## HPRT1 (Hypoxanthine phosphoribosyltransferase), Callithrix jacchus

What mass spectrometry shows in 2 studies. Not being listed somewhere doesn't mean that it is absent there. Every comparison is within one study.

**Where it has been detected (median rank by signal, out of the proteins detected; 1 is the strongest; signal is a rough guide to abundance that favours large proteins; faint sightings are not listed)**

- testis — rank 190 of 2500 (1 study)
- testicular peritubular cells — rank 1400 of 2200 (1 study)

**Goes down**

- immortalized marmoset testicular peritubular cells (iMKTPC) in culture; bleomycin (25 µg/ml, 24 h, analysed after 10 days) vs DMSO vehicle: 1.5× (n=4)